Title: Chlorocebus sabaeus EPHX1, Epoxide hydrolase

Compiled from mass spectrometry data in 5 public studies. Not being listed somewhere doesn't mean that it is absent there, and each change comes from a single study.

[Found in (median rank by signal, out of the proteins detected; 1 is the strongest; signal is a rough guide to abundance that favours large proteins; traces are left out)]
• Vero E6 cells (Chlorocebus sabaeus with Severe acute respiratory syndrome coronavirus 2) [rank 1000 of 3400 (4 studies, 520 to 1900)]
• Vero E6 cells [rank 1900 of 6100 (1 study)]
• COS-7 cells [rank 4700 of 7900 (1 study)]